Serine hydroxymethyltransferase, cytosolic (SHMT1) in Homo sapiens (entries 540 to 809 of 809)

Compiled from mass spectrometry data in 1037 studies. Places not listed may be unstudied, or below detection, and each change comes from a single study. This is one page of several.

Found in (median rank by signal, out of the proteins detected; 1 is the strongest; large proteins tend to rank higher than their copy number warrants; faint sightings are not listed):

- KG-1 cells — #3400 of 6000 (1 study)
- ML-2 cells — #3400 of 5800 (1 study)
- bronchial epithelial cells (Homo sapiens with Severe acute respiratory syndrome coronavirus 2) — #3300 of 5400 (1 study)
- tonsil — #3200 of 5000 (1 study)
- SET-2 cells — #3500 of 5900 (1 study)
- Mast97 cells — #4200 of 8700 (1 study)
- right atrium — #3300 of 5200 (2 studies, 3100 to 3500)
- bronchial epithelial cells (Homo sapiens with Severe acute respiratory syndrome-related coronavirus) — #3400 of 5400 (1 study)
- mesenchymal stem cells — #4000 of 7500 (1 study)
- aortic endothelial cells — #4200 of 8600 (1 study)
- THP-1 macrophages — #3400 of 5600 (4 studies, 2300 to 3900)
- proximal tubular epithelial cells — #3700 of 6400 (1 study)
- lung endothelial cells — #4200 of 8500 (1 study)
- Huh7 xenograft tumor (Homo sapiens with Mus musculus) — #3100 of 4400 (1 study)
- CA1 region of hippocampus — #3400 of 5300 (1 study)
- myotubes — #3200 of 4800 (1 study)
- brain — #3200 of 4900 (2 studies, 3200 to 3300)
- dermal fibroblasts — #3700 of 6400 (3 studies, 2600 to 4600)
- iPSC-derived cardiac cells — #3800 of 6800 (1 study)
- KG-1a cells — #3600 of 6000 (1 study)
- entorhinal cortex — #3200 of 4800 (1 study)
- JeKo-1 cells — #3500 of 5500 (1 study)
- perirhinal cortex — #3300 of 4900 (1 study)
- umbilical vein endothelial cells — #3500 of 5600 (4 studies, 1000 to 3700)
- fibroblasts — #4100 of 7600 (1 study)
- iPSC-derived endothelial cells — #3900 of 6700 (1 study)
- THP-1 macrophages (Homo sapiens with Vaccinia virus) — #4000 of 7200 (1 study)
- iPSC-derived myoblasts — #3600 of 5700 (1 study)
- ME-1 cells — #3700 of 5800 (1 study)
- iPSC-derived astrocytes (Homo sapiens with JC polyomavirus) — #4200 of 7600 (1 study)
- left ventricle — #3800 of 6100 (2 studies, 3400 to 4200)
- BJ-5ta cells — #3900 of 6400 (1 study)
- granulosa cells — #3700 of 5700 (1 study)
- SK-N-BE(2) cells (Homo sapiens with Human alphaherpesvirus 3) — #3600 of 5600 (1 study)
- 1BR3-hTERT cells — #4200 of 7400 (1 study)
- MAST109 cells — #4600 of 8700 (1 study)
- HFFF-TERT fibroblasts (Homo sapiens with human cytomegalovirus) — #3800 of 5800 (1 study)
- peripheral blood leukemia cells — #3700 of 5700 (2 studies, 3700 to 3800)
- cardiac endothelial cells — #4600 of 8400 (1 study)
- KCNR cells — #4700 of 8700 (1 study)
- LGG275 astrocytoma cells — #3700 of 5300 (1 study)
- MEG-01 cells — #4400 of 7400 (1 study)
- pleura — #3800 of 5500 (1 study)
- NCI-H929 cells — #4700 of 8500 (1 study)
- HT-1080 cells — #4800 of 8500 (2 studies, 4600 to 5000)
- SK-MEL-147 cells — #4600 of 8000 (1 study)
- pancreatic islets — #4000 of 5800 (2 studies, 3200 to 4800)
- kidney tubular epithelial cells — #5100 of 9200 (1 study)
- iPSC-derived neuronal cells — #4700 of 7600 (1 study)
- cultured breast cell line — #4400 of 6900 (1 study)
- cancer-associated fibroblasts — #4300 of 6400 (1 study)
- JJN-3 cells — #5000 of 8400 (1 study)
- midbrain organoids — #4300 of 6300 (1 study)
- prefrontal cortex — #5100 of 8500 (1 study)
- cardiac organoids — #4600 of 6600 (1 study)
- liver endothelial cells — #5200 of 8400 (1 study)
- endothelial colony forming cells — #5300 of 8300 (1 study)
- BLM cells — #5100 of 7700 (1 study)
- blood outgrowth endothelial cells — #5300 of 8300 (1 study)
- Ewing sarcoma cells — #5100 of 7300 (1 study)

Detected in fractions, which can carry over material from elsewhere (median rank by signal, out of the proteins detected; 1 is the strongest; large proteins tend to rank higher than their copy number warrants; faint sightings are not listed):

- primary hepatocytes, culture medium — #53 of 870 (1 study)
- liver, low-speed pellet — #140 of 3600 (1 study)
- liver, S9 fraction — #72 of 850 (1 study)
- liver, RIPA-soluble fraction — #120 of 2200 (1 study)
- breast adipose tissue, extracellular vesicles — #130 of 2300 (1 study)
- liver, microsomes — #180 of 3800 (1 study)
- kidney tubulointerstitium, extracellular matrix-enriched fraction — #180 of 1500 (1 study)
- glomerulus, extracellular matrix-enriched fraction — #170 of 1100 (1 study)
- liver, RIPA-insoluble fraction — #220 of 1600 (1 study)
- liver, mitochondria — #120 of 480 (1 study)
- glomerulus, cellular fraction — #280 of 2300 (1 study)
- HEK293F cells, cytoplasm — #620 of 5700 (1 study)
- 16HBE14o- cells, extracellular vesicles — #240 of 830 (1 study)
- LS1034 cells, culture medium — #650 of 5700 (1 study)
- kidney tubulointerstitium, cellular fraction — #390 of 2000 (1 study)
- MHCC97L cells, extracellular vesicles — #340 of 1500 (1 study)
- blood serum, depleted of abundant proteins — #320 of 1200 (1 study)
- urine, extracellular vesicles — #380 of 1700 (6 studies, 160 to 450)
- DOK cells, migrasomes — #460 of 2300 (1 study)
- MHCCLM3 cells, extracellular vesicles — #400 of 1500 (1 study)
- glioblastoma cells, culture medium — #500 of 2300 (1 study)
- MCF7 cells, extracellular vesicles — #540 of 2600 (1 study)
- AC16 cells, extracellular vesicles — #470 of 2000 (1 study)
- retina, lysis buffer extract — #730 of 4400 (1 study)
- BEAS-2B cells, cytoplasm — #680 of 3800 (1 study)
- C-33 A cells, cytoplasm — #560 of 2300 (1 study)
- SW480 cells, culture medium — #870 of 5100 (1 study)
- Jurkat cells, extracellular vesicles — #690 of 3100 (2 studies, 390 to 990)
- SiHa cells, cytoplasm — #630 of 2200 (1 study)
- Expi293F cells, extracellular vesicles — #750 of 2900 (1 study)
- BEAS-2B cells, nucleus — #930 of 3600 (1 study)
- HEK293 cells, soluble fraction — #1200 of 4300 (1 study)
- pancreatic cancer cell lines, culture medium — #1200 of 4100 (1 study)
- MDA-MB-231 cells, cytosol — #1200 of 4200 (1 study)
- retina, RIPA buffer extract — #1300 of 4600 (1 study)
- hippocampus, lysis buffer extract — #1300 of 4300 (1 study)
- naive pluripotent stem cells, chromatin — #1500 of 5600 (1 study)
- fibroblasts, cytosol (Homo sapiens with Murine respirovirus) — #1700 of 5900 (1 study)
- IMR-90 cells, insoluble fraction — #2100 of 7300 (1 study)

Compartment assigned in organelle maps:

- cytosol — U2OS cells, HEK293 cells, SGBS adipocytes, HaCaT cells, CFBE41o- cells, A549 cells

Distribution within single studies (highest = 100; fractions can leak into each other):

- kidney cancer cell lines 100, prostate cancer cell lines 65, esophagus cancer cell lines 54, large intestine cancer cell lines 54, down to autonomic ganglia cancer cell lines 22
- MCF7 cells 100, HCC1937 cells 58, LCC2 cells 55, HCC70 cells 48, down to HCC1187 cells 38
- BT-20 cells 100, MCF7 cells 85, T47D cells 81, HCC1419 cells 73, down to SUM149PT cells 46
- HCC2157 cells 100, MDA-MB-453 cells 90, HCC1937 cells 76, BT-549 cells 54, down to MDA-MB-468 cells 47
- hepatocytes 100, Kupffer cells 4, liver sinusoidal endothelial cells 1
- HT-29 cells 100, RKO cells 77, induced pluripotent stem cells 53
- Caki-2 cells 100, A-498 cells 68, ACHN cells 67, Caki-1 cells 46, down to ECRF24 cells 34
- U-937 cells 100, OCI-AML3 cells 88, RS4;11 cells 87, SKM-1 cells 84, down to UT-7 cells 23
- A375 cells 100, SK-MEL-3 cells 83, SH-4 cells 71, SK-MEL-1 cells 43, down to RPMI-7951 cells 12
- COR-L24 cells 100, KYSE-270 cells 19, SU.86.86 cells 15, TT cells 1
- Jurkat cells 100, CAL-33 cells 74, HEK293T cells 71, SK-N-AS cells 14
- adipocytes 100, white adipose tissue 83, stromal vascular fraction 38
- HCT116 cells 100, HEK293T cells 64, RPE1 cells 51, U2OS cells 49
- Hep3B cells 100, HuH-1 cells 99, SNU-182 cells 88, HepG2 cells 40, down to PH5CH hepatocytes 22
- MCF7 cells 100, NCI-H1975 cells 94, Jurkat cells 66, SK-MEL-2 cells 55, down to BLM cells 16
- Panc 10.05 cells 100, MIA PaCa-2 cells 78, SW1990 cells 69, AsPC-1 cells 66, down to HPAC cells 49
- Hep3B cells 100, HuH-1 cells 99, SNU-182 cells 88, HepG2 cells 40, down to PH5CH-LTm cells 21
- NCI-H1975 cells culture medium 100, NCI-H23 cells culture medium 67, NCI-H1437 cells culture medium 46
- KURAMOCHI cells 100, CaOV3 cells 85, IGROV1 cells 75, NIH:OVCAR-3 cells 74, down to ES-2 cells 38
- fractions of neural stem cells: whole 100, cytosol 96, nucleus 43
- NOMO-1 cells 100, K562 cells 31, MOLM-16 cells 22
- fractions of MDA-MB-231 cells: small extracellular vesicles 100, large extracellular vesicles 54, blebbisomes 52, motile vesicles 31

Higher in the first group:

- dexamethasone (1 µM, 48 h) vs untreated — human A549 lung adenocarcinoma cells — 1.6× (n=4)
- osteogenic induction for 14 days vs growth medium (day 0), mock control cells — human ASC/TERT1 adipose-derived mesenchymal stem cells carrying an empty vector — 1.9× (n=3)
- EBV infection (4 days) vs uninfected — primary B cells isolated from human peripheral blood and cultured — 1.5× (n=3)
- EBV infection (7 days) vs uninfected — primary B cells isolated from human peripheral blood and cultured — 1.9× (n=3)
- EBV infection (14 days) vs uninfected — primary B cells isolated from human peripheral blood and cultured — 1.8× (n=3)
- EBV infection (28 days) vs uninfected — primary B cells isolated from human peripheral blood and cultured — 1.5× (n=3)
- BT-549 triple-negative breast cancer cells vs non-tumorigenic MCF-10A cells — human BT-549 breast cancer cells vs human MCF-10A breast epithelial cells — 2× (n=9)
- SARS-CoV-2 infection (24 h) vs mock — human Calu-3 cells — 1.5× (n=3)
- conversion into adipocyte-like cells vs non-converted fibroblasts — normal human dermal fibroblasts cultured in vitro — 3.2× (n=6)
- rosiglitazone vs solvent control — adipocytes differentiated in culture from stromal vascular fraction cells of human subcutaneous adipose tissue — 35× (n=7)
- hydrocortisone (2.75 µM, 48 h) vs vehicle — human H1944 lung adenocarcinoma cells grown after hormone deprivation — 6.1× (n=3)
- gefitinib-resistant HCC827/GR vs parental HCC827 — human HCC827 lung adenocarcinoma cells — 1.5× (n=3)
- LYN knockout vs wild type — secreted proteins in serum-free conditioned medium of human HS-5 bone marrow stromal cells — quantified only in LYN KO (n=3)
- day 2 vs day 0 of neuronal differentiation — H9 human embryonic stem cells differentiating into induced neurons by NGN2 induction — 1.6× (n=2)
- day 4 vs day 0 of neuronal differentiation — H9 human embryonic stem cells differentiating into induced neurons by NGN2 induction — 1.3× (n=2)
- iPSC 201B7 vs parental dermal fibroblasts — human induced pluripotent stem cells 201B7 vs human dermal fibroblasts HDF1388 in culture — 2.3× (n=3)
- JC polyomavirus infection (day 14) vs mock infection — small extracellular vesicles from the supernatant of human iPSC-derived astrocytes — 2.4× (n=4)
- JC polyomavirus infection (day 21) vs mock infection — small extracellular vesicles from the supernatant of human iPSC-derived astrocytes — 2.4× (n=4)
- day 21 of neuronal differentiation vs undifferentiated iPSCs — human KOLF2.1J iPSCs differentiated into neurons in culture — 4.8× (n=5)
- hepatocellular carcinoma vs intrahepatic cholangiocarcinoma on normal liver — fresh-frozen tumour tissue from patients with liver or bile duct cancers — 3.4× (n=6)
- MDA-MB-231 triple-negative breast cancer cells vs non-tumorigenic MCF-10A cells — human MDA-MB-231 breast cancer cells vs human MCF-10A breast epithelial cells — 3.9× (n=9)
- M2a (M-CSF, then IL-4 and IL-13) vs M1 (GM-CSF, then LPS and IFN-γ) — primary human monocyte-derived macrophages differentiated in vitro from blood CD14+ monocytes — quantified only in M2a (n=4)
- M2c (M-CSF, then IL-10) vs M1 (GM-CSF, then LPS and IFN-γ) — primary human monocyte-derived macrophages differentiated in vitro from blood CD14+ monocytes — quantified only in M2c (n=4)
- radioresistant OE33R vs parental radiosensitive OE33P — human OE33 oesophageal adenocarcinoma cells — 1.7× (n=4)
- STAU1 knockdown vs control — human RD embryonal rhabdomyosarcoma cells — 5× (n=3)
- palbociclib alone (enlarged) vs palbociclib plus Torin1 for 6 days — human RPE1 cells arrested in G1 with palbociclib — 1.7× (n=3)
- enlarged cells vs contact-inhibited cells, both in palbociclib for 6 days — human RPE1 cells arrested in G1 with palbociclib — 1.5× (n=3)
- FLCN knockout vs FLCN wild-type — human RPTEC/TERT1 renal proximal tubular epithelial cells — 2.6× (n=3)
- MZ1-resistant vs parental — human SUM159 breast cancer cells — 2× (n=4)
- semantic dementia vs non-demented controls — laser-microdissected grey matter of temporal cortex from human post-mortem brain — 1.8× (n=22)
- early-onset Alzheimer's disease vs age-matched cognitively unimpaired younger controls — post-mortem middle temporal lobe grey matter from human donors — 1.7× (n=11)
- PMA-differentiated M0 macrophages vs undifferentiated THP-1 monocytes — PMA-differentiated human THP-1 macrophages vs human THP-1 cells — 2.5× (n=3)
- temozolomide for 6 days vs untreated — human U251 glioblastoma cells under continuous temozolomide treatment — 1.5× (n=5)
- reconditioning with whole blood vs decellularized — tissue-engineered human veins — 1.6× (n=15)
- MS chronic inactive lesion vs control white matter — laser-microdissected formalin-fixed post-mortem human brain tissue — 3.8× (n=3)

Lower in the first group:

- dBET6-resistant vs parental — human A1847 ovarian cancer cells — 1.8× (n=4)
- thalidomide-degrader-resistant vs parental — human A1847 ovarian cancer cells — 1.6× (n=4)
- auranofin vs untreated control — human A375 melanoma cells — 1.8× (n=3)
- BRAF-inhibitor-resistant A375R vs parental A375, both DMSO-treated — BRAF-inhibitor-resistant human A375R melanoma cells selected with PLX4032 vs human A375 melanoma cells — 1.6× (n=4)
- actinomycin D + nutlin-3a vs untreated — human A549 lung carcinoma cells (lysate) — 2.4× (n=3)
- EBV infection (2 days) vs uninfected — primary B cells isolated from human peripheral blood and cultured — 1.5× (n=3)
- triple-negative breast tumor vs matched adjacent non-tumor tissue — surgically resected breast tissue from patients with triple-negative breast cancer — 2.4× (n=9)
- primary colorectal carcinoma vs normal adjacent mucosa — colon tissue of patients with metastatic colorectal cancer — 2.4× (n=4)
- colorectal cancer tumor vs adjacent normal tissue — colon tissue from colorectal cancer patients — 1.7× (n=45)
- cortical organoids (IDMA medium) vs undifferentiated iPSCs — 10-week cortical organoids differentiated from human induced pluripotent stem cells vs human induced pluripotent stem cells (UCLiOO017-A-1 line) — quantified only in iPSC (n=3)
- 30 days of differentiation vs undifferentiated stem cells — human neocortex-derived neuroepithelial stem cell cultures — 3× (n=3)
- 60 days of differentiation vs undifferentiated stem cells — human neocortex-derived neuroepithelial stem cell cultures — 5.3× (n=3)
- 90 days of differentiation vs undifferentiated stem cells — human neocortex-derived neuroepithelial stem cell cultures — 3.3× (n=3)
- 120 days of differentiation vs undifferentiated stem cells — human neocortex-derived neuroepithelial stem cell cultures — 3× (n=2)
- 3D bioreactor vs 2D plate culture, exomeres — conditioned medium of human DiFi colorectal cancer cells — 12× (n=3)
- 3D bioreactor vs 2D plate culture, supermeres — conditioned medium of human DiFi colorectal cancer cells — quantified only in Supermere 2D (n=3)
- toxic epidermal necrolysis vs healthy skin — pan-cytokeratin-positive keratinocytes laser-microdissected from FFPE skin biopsies of people — 2.7× (n=5)
- active eosinophilic esophagitis vs controls without active disease — esophageal biopsies from people — 1.6× (n=15)
- chronic heat stress 39 °C for 1 day vs 37 °C, wild type — human HEK293T cells — 1.6× (n=3)
- chronic heat stress 39 °C for 4 days vs 37 °C, wild type — human HEK293T cells — 1.7× (n=3)
- chronic heat stress 39 °C for 4 days vs 37 °C, Hsp90α knockout — human HEK293T cells — 1.5× (n=3)
- high-dose deoxynivalenol vs DMSO vehicle — differentiated human HepaRG hepatocyte-like cells — 2× (n=4)
- serum-free substitute vs fetal bovine serum at seeding, 1 week culture — 3D spheroids of primary human hepatocytes — 1.8× (n=4)
- 50 µM mitragynine (24 h) vs DMSO vehicle — human HT-29 colorectal adenocarcinoma cells — 1.8× (n=5)
- day 7 vs day 0 of differentiation — human imBMEP-A immortalized bone marrow erythroid progenitor cells — 4.4× (n=8)
- replicative senescent vs proliferative — NP-40-insoluble fraction of human IMR90 lung fibroblasts — 1.6× (n=4)
- replicative senescent vs proliferative, both ATP-supplemented — NP-40-insoluble fraction of human IMR90 lung fibroblasts — 1.6× (n=4)
- replicative senescent vs proliferative — NP-40-soluble fraction of human IMR90 lung fibroblasts — 1.7× (n=4)
- replicative senescent vs proliferative — total lysate of human IMR90 lung fibroblasts — 1.7× (n=4)
- Inflachromene (5 days) vs untreated — proliferative early-passage human IMR90 lung fibroblasts — 3× (n=3)
- Ngn2-induced neurons (18 days) vs hiPSCs — human hiPSC-derived Ngn2-induced neurons vs human hiPSCs — 9.2× (n=2)
- day 12 vs day 0 of neuronal differentiation — H9 human embryonic stem cells differentiating into induced neurons by NGN2 induction — 1.6× (n=2)
- 9 days of differentiation vs undifferentiated iPSCs — human iPSC-derived NGN2-induced glial-free excitatory neurons (igNeurons) differentiated from iPSCs — quantified only in iPSC day 0 (n=3)
- day 7 of neuronal induction vs undifferentiated iPSCs — human iPSC-derived cells carrying doxycycline-inducible NGN2, cultured feeder-free — 6.2× (n=3)
- day 14 of neuronal induction vs undifferentiated iPSCs — human iPSC-derived cells carrying doxycycline-inducible NGN2, cultured feeder-free — 5.5× (n=3)
- Crohn's disease vs healthy control — intestinal biopsies (ileum or colon) from newly diagnosed, treatment-naive patients and healthy controls — 3× (n=67)
- day 60 vs day 5 of maturation, cTnC D65A mutant — human iPSC-derived cardiomyocytes — 12× (n=3)
- day 7 of neuronal differentiation vs undifferentiated iPSCs — human KOLF2.1J iPSCs differentiated into neurons in culture — 4.3× (n=5)
- day 5 vs day 0 of doxycycline-induced NGN3 differentiation — human NGN3-inducible iPSC-derived neurons (NGN3m line) differentiated in culture — 2.2× (n=3)
- day 5 vs day 3 of doxycycline-induced NGN3 differentiation — human NGN3-inducible iPSC-derived neurons (NGN3m line) differentiated in culture — 1.8× (n=3)
- day 4 of differentiation vs day 0 iPSCs — human Ff-I01 iPSCs differentiated into hepatocyte-like cells in 2D culture — 1.4× (n=2)
- day 7 of differentiation vs day 0 iPSCs — human Ff-I01 iPSCs differentiated into hepatocyte-like cells in 2D culture — 4× (n=3)
- day 9 of differentiation vs day 0 iPSCs — human Ff-I01 iPSCs differentiated into hepatocyte-like cells in 2D culture — 3.6× (n=3)
- day 11 of differentiation vs day 0 iPSCs — human Ff-I01 iPSCs differentiated into hepatocyte-like cells in 2D culture — 3.9× (n=3); this study has 2 more such comparisons
- chromophobe renal cell carcinoma tumour vs adjacent healthy kidney tissue — adjacent non-tumour kidney tissue from patients with chromophobe renal cell carcinoma — quantified only in healthy kidney (n=10)
- differentiation day 3 (72 h) vs proliferating myoblasts (day -1) — immortalized human KM155C25 skeletal muscle satellite cells — 1.3× (n=3)
- differentiation day 4 (96 h) vs proliferating myoblasts (day -1) — immortalized human KM155C25 skeletal muscle satellite cells — 1.3× (n=3)
- hepatocellular carcinoma tumor vs adjacent non-tumor tissue — liver tissue from patients with hepatocellular carcinoma — 4.4× (n=124)
- hepatocellular carcinoma tumor vs matched adjacent non-tumor tissue — liver tissue of hepatocellular carcinoma patients — 3.3× (n=8)
- lymphocyte-rich hepatocellular carcinoma vs adjacent normal tissue — formalin-fixed paraffin-embedded liver tissue from patients with hepatocellular carcinoma — 2.3× (n=13)
- hepatocellular carcinoma tumor vs adjacent non-tumorous liver — immune cell-depleted cell pellets (tumor, hepatocyte and stromal cells) from liver tissue of patients with hepatocellular carcinoma — 3.1× (n=29)
- severe alcohol-related hepatitis vs healthy liver — RIPA-soluble protein fraction of human liver tissue — 4.9× (n=11)
- alcohol-related cirrhosis vs healthy liver — RIPA-soluble protein fraction of human liver tissue — 2.1× (n=11)
- severe alcohol-related hepatitis vs healthy liver — RIPA-insoluble protein fraction of human liver tissue — 1.9× (n=11)
- PMA (96 h) vs untreated — human MO3.13 oligodendroglial cell line — 1.7× (n=3)
- M1 polarization (LPS + IFN-gamma) vs M2 polarization (IL-4 + IL-13) — in vitro polarized macrophages derived from blood monocytes of healthy donors — 9.7× (n=3)
- day 10 vs day 1 of differentiation, without IGF1 — primary human myotubes differentiated in culture from skeletal muscle myoblasts in serum-free medium — 2.9× (n=4)
- day 10 vs day 1 of differentiation, with IGF1 — primary human myotubes differentiated in culture from skeletal muscle myoblasts in serum-free medium — 3.4× (n=4)
- 500 nM brequinar (7 days) vs DMSO — human PaTu-8902 pancreatic cancer cells — 1.4× (n=3)
- PC3 prostate cancer cells vs benign RWPE-1 cells, both in MEM — human PC3 prostate cancer cells vs human RWPE-1 benign prostate epithelial cells — 2.1× (n=3)
- JNJ-64619178 plus indisulam (96 h) vs DMSO — human PSN1 pancreatic cancer cells — 1.6× (n=8)
- day 8 vs day 0 of neuronal induction, 2D culture — human ReNcell neural stem cells differentiated into neurons — 1.4× (n=2)
- day 18 vs day 0 of neuronal induction, 2D culture — human ReNcell neural stem cells differentiated into neurons — 1.6× (n=2)
- day 18 vs day 0 of neuronal induction, 3D culture — human ReNcell neural stem cells differentiated into neurons — 1.7× (n=2)
- 10 µM TBBPA vs DMSO (8 days) — in vitro differentiated human SGBS adipocytes — 1.9× (n=4)
- differentiated vs undifferentiated, wild type — human SH-SY5Y neuroblastoma cells — 2× (n=3)
- chronic vs acute stimulation at day 6 — in vitro stimulated primary human T cells — 1.9× (n=3)
- M1-like polarization (IFN-gamma + LPS) vs M0 macrophages — PMA-differentiated human THP-1 macrophages — 1.5× (n=3)
- U266 EVs vs MM.1s EVs — extracellular vesicles from human U266 multiple myeloma cells vs extracellular vesicles from human MM.1s multiple myeloma cells — 3.4× (n=3)
- TBXT-inhibiting DARPin D4 vs control DARPin E3_5, both with non-targeting sgRNA — human UM-Chor1 chordoma cells expressing Cas9 — 2.7× (n=3)
- TBXT-inhibiting DARPin D4 vs control DARPin E3_5, both with IGFBP3 knockout — human UM-Chor1 chordoma cells expressing Cas9 — 2.4× (n=3)
- recipients 4 weeks after transplantation vs donors before transplantation — urine of people in living kidney transplantation — 2.4× (n=23)
- recipients 1 year after transplantation vs donors before transplantation — urine of people in living kidney transplantation — 2.4× (n=4)
- severe obesity vs non-obese controls — visceral abdominal adipose tissue of adults — 1.6× (n=16)
- TA shRNA knockdown vs no knockdown, both with doxycycline for 9 days — human WaGa Merkel cell carcinoma cells — 7× (n=3)
- TA shRNA knockdown vs wild type (10 days) — human WaGa Merkel cell carcinoma cells — 5× (n=3)

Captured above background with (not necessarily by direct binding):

- RAF1 K375M-TurboID vs GFP-TurboID, both in full medium — streptavidin pull-downs of biotinylated proteins from human cells with doxycycline-inducible TurboID fusions — 2.1× (n=3)
- RAF1 catalytic domain-TurboID vs GFP-TurboID, both in full medium — streptavidin pull-downs of biotinylated proteins from human cells with doxycycline-inducible TurboID fusions — 2.6× (n=3)
- RAF1 catalytic domain-TurboID vs GFP-TurboID, both amino acid starved for 30 min — streptavidin pull-downs of biotinylated proteins from human cells with doxycycline-inducible TurboID fusions — 2.3× (n=3)
- HSP27 immunoprecipitation vs beads-only control — anti-HSP27 immunoprecipitations from human DU145 prostate cancer cells — 17× (n=3)
- x-alk-IAA probe with UV vs without UV — neutravidin pull-downs of clicked probe-labeled proteins from human epithelial cancer cells — 3.6× (n=4)
- anti-Protrudin immunoprecipitation vs no-antibody control — immunoprecipitates from DSP-crosslinked human HCT116 cells — quantified only in Protrudin IP (n=3)
- RIPK2-miniTurbo pull-down vs GFP-miniTurbo, both DMSO — streptavidin pull-downs of miniTurbo proximity labelling in human Flp-In T-REx 293 cells — 2.5× (n=3)
- with hydroxylamine vs without hydroxylamine — acyl-biotin exchange pull-downs from human HEK293T cells — 6.5× (n=2)
- HSP27 immunoprecipitation vs beads-only control — anti-HSP27 immunoprecipitations from human LNCaP prostate cancer cells — 7.7× (n=3)
- TLR7 probe vs IgG control — streptavidin pull-downs of cell-surface proximity-labelled human MEL562 melanoma cells — quantified only in TLR7 probe (n=3)
- HSP27 immunoprecipitation vs beads-only control — anti-HSP27 immunoprecipitations from human PC-3 prostate cancer cells — 2.8× (n=3)

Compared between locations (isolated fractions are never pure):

- primary adipocytes vs stromal vascular fraction — Homo sapiens — 2.6× higher (n=7)
- cancer-associated fibroblasts vs cancer cell lines — Homo sapiens — 3.8× lower (n=3)
- nucleus vs cytosol, resting cells — Homo sapiens CD4+ T cells — 5.2× lower (n=3)
- membrane/organelle fraction vs cytosol, resting cells — Homo sapiens CD4+ T cells — 2.9× lower (n=3)
- nucleus vs cytoplasm in mock-infected cells — Homo sapiens cultured cells — 8.4× lower (n=4)
- FOXJ1-positive vs FOXJ1-negative epithelium — laser-microdissected epithelial cells from human fallopian tube lesions and high-grade serous carcinoma — 2.3× lower (n=25)
- immortalized HCMEC/D3 cells vs primary HBMVEC — Homo sapiens — 2× higher (n=3)
- HCT116 vs HCT15 cells, both with BSA vehicle — Homo sapiens — 1.8× lower (n=6)
- nuclear fraction vs cytoplasmic fraction — Homo sapiens HEK293F cells — 5.1× lower (n=4)
- HepG2 cells vs PH5CH hepatocytes — Homo sapiens — 1.8× higher (n=3)
- HT-29 cells vs iPSCs — Homo sapiens — 1.9× higher (n=3)
- HUVECs vs iPSCs — Homo sapiens — 6× lower (n=3)
- KURAMOCHI vs OVSAHO cells — Homo sapiens — 1.8× higher (n=6)
- liver sinusoidal endothelial cells vs hepatocytes — Homo sapiens — 550× lower (n=3)
- MCF-7 vs HEK293 cells — Homo sapiens — 1.9× higher (n=3)
- MoVes vs small EVs — extracellular vesicles from human MDA-MB-231 breast cancer cells — 3.1× lower (n=3)
- nucleus vs whole cell input — human neural stem cells — 2.3× lower (n=4)
- nucleus vs cytosol — human neural stem cells — 2.3× lower (n=4)
- islets vs exocrine tissue, non-pregnant — Homo sapiens — 3× lower (n=6)
- RKO cells vs iPSCs — Homo sapiens — 1.4× higher (n=3)
- whole adipose tissue vs stromal vascular fraction — Homo sapiens — 2.2× higher (n=7)

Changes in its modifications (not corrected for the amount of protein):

- K416 acetylation (P34896): HDAC3 knockout with catalytically inactive HDAC3 vs wild type — human HAP1 cells — 1.5× lower (n=3)
- K420 acetylation (P34896): HDAC3 knockout with catalytically inactive HDAC3 vs wild type — human HAP1 cells — 1.8× lower (n=3)
- K98 acetylation (P34896): HDAC3 knockout with catalytically inactive HDAC3 vs wild type — human HAP1 cells — 1.6× lower (n=3)
- Y34 tyrosine phosphorylation (P34896): CSK inhibitor (15 min) vs DMSO — human DOHH2 B-cell lymphoma cells — 2.1× lower (n=3)
- Y34 phosphorylation (P34896): regorafenib, selumetinib, vemurafenib and GDC-0994 combination vs vehicle — human SW620 colorectal carcinoma cells — 1.6× higher (n=2)